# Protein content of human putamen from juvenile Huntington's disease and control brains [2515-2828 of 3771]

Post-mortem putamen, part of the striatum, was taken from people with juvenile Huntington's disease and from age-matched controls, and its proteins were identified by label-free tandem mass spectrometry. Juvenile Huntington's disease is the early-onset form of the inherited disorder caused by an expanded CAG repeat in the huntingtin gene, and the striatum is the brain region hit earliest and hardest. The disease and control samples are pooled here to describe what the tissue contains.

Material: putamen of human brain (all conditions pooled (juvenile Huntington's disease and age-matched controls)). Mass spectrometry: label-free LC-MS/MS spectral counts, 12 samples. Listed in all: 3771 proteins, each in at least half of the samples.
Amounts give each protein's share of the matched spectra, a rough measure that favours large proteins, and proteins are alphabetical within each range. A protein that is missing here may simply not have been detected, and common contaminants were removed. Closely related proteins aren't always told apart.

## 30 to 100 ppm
gene	description
AAMDC	Mth938 domain-containing protein
ABCA8	ABC-type organic anion transporter ABCA8
ABHD17B	Alpha/beta hydrolase domain-containing protein 17B
ABLIM1	Actin-binding LIM protein 1
ABR	Active breakpoint cluster region-related protein
ACAD8	Isobutyryl-CoA dehydrogenase, mitochondrial
ACBD5	Acyl-CoA-binding domain-containing protein 5
ACSF2	Medium-chain acyl-CoA ligase ACSF2, mitochondrial
ACSS2	Acetyl-coenzyme A synthetase, cytoplasmic
ADA	Adenosine deaminase
ADAM11	Disintegrin and metalloproteinase domain-containing protein 11
ADCY2	Adenylate cyclase type 2
ADGRL3	Adhesion G protein-coupled receptor L3
ADISSP	Adipose-secreted signaling protein
AGPAT1	1-acyl-sn-glycerol-3-phosphate acyltransferase alpha
AIF1	Allograft inflammatory factor 1
AIF1L	Allograft inflammatory factor 1-like
AKAP5	A-kinase anchor protein 5
AKR7A3	Aldo-keto reductase family 7 member A3
ALDH16A1	Aldehyde dehydrogenase family 16 member A1
ALYREF	THO complex subunit 4
APOA2	Apolipoprotein A-II
APPL2	DCC-interacting protein 13-beta
ARFGEF2	Brefeldin A-inhibited guanine nucleotide-exchange protein 2
ARHGAP23	Rho GTPase-activating protein 23
ARHGAP26	Rho GTPase-activating protein 26
ARHGEF12	Rho guanine nucleotide exchange factor 12
ARL6	ADP-ribosylation factor-like protein 6
ARMC1	Armadillo repeat-containing protein 1
ASTN1	Astrotactin-1
ATP5MF	ATP synthase F(0) complex subunit f, mitochondrial
BABAM1	BRISC and BRCA1-A complex member 1
BAG5	BAG family molecular chaperone regulator 5
BAX	Apoptosis regulator BAX
BCKDHB	2-oxoisovalerate dehydrogenase subunit beta, mitochondrial
BCKDK	Branched-chain alpha-ketoacid dehydrogenase kinase
BCS1L	Mitochondrial chaperone BCS1
BZW2	eIF5-mimic protein 1
C12orf57	Protein C10
C15orf38-AP3S2	Protein C15orf38-AP3S2
C1QB	Complement C1q subcomponent subunit B
C1QC	Complement C1q subcomponent subunit C
CAVIN2	Caveolae-associated protein 2
CCDC124	Coiled-coil domain-containing protein 124
CCDC22	Coiled-coil domain-containing protein 22
CCDC47	PAT complex subunit CCDC47
CCDC88A	Girdin
CDC5L	Cell division cycle 5-like protein
CDH20	Cadherin-20
CDH8	Cadherin-8
CDIPT	CDP-diacylglycerol--inositol 3-phosphatidyltransferase
CDK1	Cyclin-dependent kinase 1
CFB	Complement factor B
CLCN6	H(+)/Cl(-) exchange transporter 6
CLMN	Calmin
CLPTM1	Putative lipid scramblase CLPTM1
CLVS1	Clavesin-1
COMMD2	COMM domain-containing protein 2
COMMD3-BMI1	COMMD3-BMI1 readthrough
COMMD8	COMM domain-containing protein 8
COPS7B	COP9 signalosome complex subunit 7b
COQ6	Ubiquinone biosynthesis monooxygenase COQ6, mitochondrial
COX17	Cytochrome c oxidase copper chaperone
COX20	Cytochrome c oxidase assembly protein COX20, mitochondrial
CPQ	Carboxypeptidase Q
CRYZL1	Quinone oxidoreductase-like protein 1
CSNK1A1	Casein kinase I isoform alpha
DAB2IP	Disabled homolog 2-interacting protein
DCTN5	Dynactin subunit 5
DEK	Protein DEK
DGKE	Diacylglycerol kinase epsilon
DIS3L2	DIS3-like exonuclease 2
DLAT	Dihydrolipoyllysine-residue acetyltransferase component of pyruvate dehydrogenase complex, mitochondrial
DMWD	Dystrophia myotonica WD repeat-containing protein
DNAJC19	Mitochondrial import inner membrane translocase subunit TIM14
EARS2	Nondiscriminating glutamyl-tRNA synthetase EARS2, mitochondrial
EDC4	Enhancer of mRNA-decapping protein 4
EDIL3	EGF-like repeat and discoidin I-like domain-containing protein 3
EIF2B1	Translation initiation factor eIF2B subunit alpha
EIPR1	EARP and GARP complex-interacting protein 1
EMC4	ER membrane protein complex subunit 4
EMC7	Endoplasmic reticulum membrane protein complex subunit 7
ENTPD2	Ectonucleoside triphosphate diphosphohydrolase 2
EPHB2	Ephrin type-B receptor 2
EPM2A	Laforin
EPS15	Epidermal growth factor receptor substrate 15
ERLEC1	Endoplasmic reticulum lectin 1
EVI2A	Protein EVI2A
EWSR1	RNA-binding protein EWS
FAF1	FAS-associated factor 1
FAM169A	Soluble lamin-associated protein of 75 kDa
FANCI	Fanconi anemia group I protein
FAU	Ubiquitin-like FUBI-ribosomal protein eS30 fusion protein
FBLN1	Fibulin-1
FBXO3	F-box only protein 3
FCSK	L-fucose kinase
FDX2	Ferredoxin-2, mitochondrial
FXYD1	Phospholemman
FXYD7	FXYD domain-containing ion transport regulator 7
GABRG2	Gamma-aminobutyric acid receptor subunit gamma-2
GAD1	Glutamate decarboxylase 1
GALE	UDP-glucose 4-epimerase
GCLM	Glutamate--cysteine ligase regulatory subunit
GDPGP1	GDP-D-glucose phosphorylase 1
GET4	Golgi to ER traffic protein 4 homolog
GHITM	Growth hormone-inducible transmembrane protein
GMDS	GDP-mannose 4,6 dehydratase
GOLGB1	Golgin subfamily B member 1
GPC1	Glypican-1
GRIN1	Glutamate receptor ionotropic, NMDA 1
GRIN2B	Glutamate receptor ionotropic, NMDA 2B
GRK2	Beta-adrenergic receptor kinase 1
GRM2	Metabotropic glutamate receptor 2
HIKESHI	Protein Hikeshi
HSPA4L	Heat shock 70 kDa protein 4L
IGHG4	Immunoglobulin heavy constant gamma 4
ITIH2	Inter-alpha-trypsin inhibitor heavy chain H2
ITIH4	Inter-alpha-trypsin inhibitor heavy chain H4
ITM2B	Integral membrane protein 2B
ITM2C	Integral membrane protein 2C
ITPA	Inosine triphosphate pyrophosphatase
KATNAL1	Katanin p60 ATPase-containing subunit A-like 1
KDSR	3-ketodihydrosphingosine reductase
KIAA1549L	UPF0606 protein KIAA1549L
KIF15	Kinesin-like protein KIF15
KIF3B	Kinesin-like protein KIF3B
LACTB2	Endoribonuclease LACTB2
LIPA	Lysosomal acid lipase/cholesteryl ester hydrolase
LMNA	Prelamin-A/C
LPGAT1	Acyl-CoA:lysophosphatidylglycerol acyltransferase 1
LUC7L3	Luc7-like protein 3
LYRM4	LYR motif-containing protein 4
LYRM7	Complex III assembly factor LYRM7
MAGI2	Membrane-associated guanylate kinase, WW and PDZ domain-containing protein 2
MBNL1	Muscleblind-like protein 1
MCEE	Methylmalonyl-CoA epimerase, mitochondrial
MCRIP1	Mapk-regulated corepressor-interacting protein 1
MCU	Calcium uniporter protein, mitochondrial
MEMO1	Protein MEMO1
MESD	LRP chaperone MESD
MGST1	Microsomal glutathione S-transferase 1
MKKS	Alternative protein MKKS
MOCS2	Molybdopterin synthase catalytic subunit
MOSPD2	Motile sperm domain-containing protein 2
MPDU1	Mannose-P-dolichol utilization defect 1 protein
MRPL47	Large ribosomal subunit protein uL29m
MRPS35	Small ribosomal subunit protein mS35
MRTFB	Myocardin-related transcription factor B
MT-CO1	Cytochrome c oxidase subunit 1
MT-ND1	NADH-ubiquinone oxidoreductase chain 1
MTMR10	Myotubularin-related protein 10
NDEL1	Nuclear distribution protein nudE-like 1
NDUFAF2	NADH dehydrogenase [ubiquinone] 1 alpha subcomplex assembly factor 2
NEDD8	Ubiquitin-like protein NEDD8
NHLRC2	NHL repeat-containing protein 2
NISCH	Nischarin
NOP58	Nucleolar protein 58
NPEPL1	Probable aminopeptidase NPEPL1
NQO1	NAD(P)H dehydrogenase [quinone] 1
NRXN2	Neurexin-2
NUBPL	Iron-sulfur cluster transfer protein NUBPL
OGFRL1	Opioid growth factor receptor-like protein 1
OGN	Mimecan
OSBPL2	Oxysterol-binding protein-related protein 2
PANX1	Pannexin-1
PARS2	Probable proline--tRNA ligase, mitochondrial
PARVA	Alpha-parvin
PCBD2	Pterin-4-alpha-carbinolamine dehydratase 2
PCSK1	Neuroendocrine convertase 1
PDE4B	3',5'-cyclic-AMP phosphodiesterase 4B
PGAM5	Serine/threonine-protein phosphatase PGAM5, mitochondrial
PHYHD1	Phytanoyl-CoA dioxygenase domain-containing protein 1
PICK1	PRKCA-binding protein
PIK3CA	Phosphatidylinositol 4,5-bisphosphate 3-kinase catalytic subunit alpha isoform
PIN4	Peptidyl-prolyl cis-trans isomerase NIMA-interacting 4
PIR	Pirin
PITPNM2	Membrane-associated phosphatidylinositol transfer protein 2
PLCXD3	PI-PLC X domain-containing protein 3
PLD1	Phospholipase D1
PMM1	Phosphomannomutase 1
PMPCB	Mitochondrial-processing peptidase subunit beta
PNPLA6	Patatin-like phospholipase domain-containing protein 6
PODXL	Podocalyxin
POLB	DNA polymerase beta
POLD1	DNA polymerase delta catalytic subunit
PPAT	Amidophosphoribosyltransferase
PPID	Peptidyl-prolyl cis-trans isomerase D
PPIL2	RING-type E3 ubiquitin-protein ligase PPIL2
PPOX	Protoporphyrinogen oxidase
PPP2R5C	Serine/threonine-protein phosphatase 2A 56 kDa regulatory subunit gamma isoform
PREB	Guanine nucleotide-exchange factor SEC12
PRKAA2	5'-AMP-activated protein kinase catalytic subunit alpha-2
PRKAB1	5'-AMP-activated protein kinase subunit beta-1
PRKAR1B	cAMP-dependent protein kinase type I-beta regulatory subunit
PRR36	Proline-rich protein 36
PRRT1	Proline-rich transmembrane protein 1
PTPRE	Receptor-type tyrosine-protein phosphatase epsilon
PXK	PX domain-containing protein kinase-like protein
RAB33B	Ras-related protein Rab-33B
RAB9A	Ras-related protein Rab-9A
RASGRP2	RAS guanyl-releasing protein 2
RBM8A	RNA-binding protein 8A
RBX1	E3 ubiquitin-protein ligase RBX1
RCAN1	Calcipressin-1
REEP2	Receptor expression-enhancing protein 2
REXO2	Oligoribonuclease, mitochondrial
RFTN2	Raftlin-2
RGS20	Regulator of G-protein signaling 20
RHOT2	Mitochondrial Rho GTPase 2
RILPL1	RILP-like protein 1
RIMOC1	RAB7A-interacting MON1-CCZ1 complex subunit 1
RMND1	Required for meiotic nuclear division protein 1 homolog
RNASET2	Ribonuclease T2
RNF170	E3 ubiquitin-protein ligase RNF170
RNPS1	RNA-binding protein with serine-rich domain 1
RP2	Protein XRP2
RPL29	Large ribosomal subunit protein eL29
RPL32	Large ribosomal subunit protein eL32
RPL35A	Large ribosomal subunit protein eL33
RPL38	Large ribosomal subunit protein eL38
RPS24	Small ribosomal subunit protein eS24
RPS27L	Ribosomal protein eS27-like
RPS6KA3	Ribosomal protein S6 kinase alpha-3
RRAGC	Ras-related GTP-binding protein C
RRAS	Ras-related protein R-Ras
RTKN	Rhotekin
RTN4IP1	NAD(P)H oxidoreductase RTN4IP1, mitochondrial
RUSF1	RUS family member 1
S100A8	Protein S100-A8
S1PR5	Sphingosine 1-phosphate receptor 5
SARM1	NAD(+) hydrolase SARM1
SCAMP4	Secretory carrier-associated membrane protein 4
SCG3	Secretogranin-3
SCG5	Neuroendocrine protein 7B2
SCLY	Selenocysteine lyase
SCN8A	Sodium channel protein type 8 subunit alpha
SCO1	Protein SCO1 homolog, mitochondrial
SCRN2	Secernin-2
SCYL2	SCY1-like protein 2
SDHC	Succinate dehydrogenase cytochrome b560 subunit, mitochondrial
SEC61B	Protein transport protein Sec61 subunit beta
SELENOI	Ethanolaminephosphotransferase 1
SF3A3	Splicing factor 3A subunit 3
SF3B6	Splicing factor 3B subunit 6
SGSM1	Small G protein signaling modulator 1
SH2D5	SH2 domain-containing protein 5
SIK3	Serine/threonine-protein kinase SIK3
SLC25A24	Mitochondrial adenyl nucleotide antiporter SLC25A24
SLC30A1	Proton-coupled zinc antiporter SLC30A1
SLC7A14	Solute carrier family 7 member 14
SLC9A6	Sodium/hydrogen exchanger 6
SMAP2	Stromal membrane-associated protein 2
SMARCC2	SWI/SNF complex subunit SMARCC2
SMIM20	Small integral membrane protein 20
SNRPA	U1 small nuclear ribonucleoprotein A
SNRPD3	Small nuclear ribonucleoprotein Sm D3
SNRPE	Small nuclear ribonucleoprotein E
SNRPGP15/SNRPG	Putative small nuclear ribonucleoprotein G-like protein 15
SNX17	Sorting nexin-17
SNX30	Sorting nexin-30
SORL1	Sortilin-related receptor
SPECC1	Cytospin-B
SPG7	Mitochondrial inner membrane m-AAA protease component paraplegin
SPHK2	Sphingosine kinase 2
SPON1	Spondin-1
SQSTM1	Sequestosome-1
SRP68	Signal recognition particle subunit SRP68
SRP72	Signal recognition particle subunit SRP72
SRRM1	Serine/arginine repetitive matrix protein 1
SRSF10	Serine/arginine-rich splicing factor 10
SRSF9	Serine/arginine-rich splicing factor 9
SSR4	Translocon-associated protein subunit delta
STAU1	Double-stranded RNA-binding protein Staufen homolog 1
STIM1	Stromal interaction molecule 1
STON2	Stonin-2
SUMO3	Small ubiquitin-related modifier 3
SURF4	Surfeit locus protein 4
SV2C	Synaptic vesicle glycoprotein 2C
SYT11	Synaptotagmin-11
SYT12	Synaptotagmin-12
TAMM41	Phosphatidate cytidylyltransferase, mitochondrial
TECPR1	Tectonin beta-propeller repeat-containing protein 1
TFRC	Transferrin receptor protein 1
TIGAR	Fructose-2,6-bisphosphatase TIGAR
TIMM29	Mitochondrial import inner membrane translocase subunit Tim29
TMEM11	Transmembrane protein 11, mitochondrial
TMEM163	Transmembrane protein 163
TMEM245	Transmembrane protein 245
TNS3	Tensin-3
TOMM34	Mitochondrial import receptor subunit TOM34
TPBG	Trophoblast glycoprotein
TRAPPC10	Trafficking protein particle complex subunit 10
TRAPPC9	Trafficking protein particle complex subunit 9
TRIM46	Tripartite motif-containing protein 46
TSC22D4	TSC22 domain family protein 4
TSNAX	Translin-associated protein X
TSTD1	Thiosulfate:glutathione sulfurtransferase
TUBB2B	Tubulin beta-2B chain
TXNDC9	Thioredoxin domain-containing protein 9
UBE2Z	Ubiquitin-conjugating enzyme E2 Z
UBE3C	Ubiquitin-protein ligase E3C
UNC13A	Protein unc-13 homolog A
UPF2	Regulator of nonsense transcripts 2
UROD	Uroporphyrinogen decarboxylase
USP47	Ubiquitin carboxyl-terminal hydrolase 47
USP7	Ubiquitin carboxyl-terminal hydrolase 7
USP8	Ubiquitin carboxyl-terminal hydrolase 8
VKORC1L1	Vitamin K epoxide reductase complex subunit 1-like protein 1
WASHC4	WASH complex subunit 4
WDR54	WD repeat-containing protein 54
WDR59	GATOR2 complex protein WDR59
WDR82	WD repeat-containing protein 82
XPNPEP1	Xaa-Pro aminopeptidase 1
YME1L1	ATP-dependent zinc metalloprotease YME1L1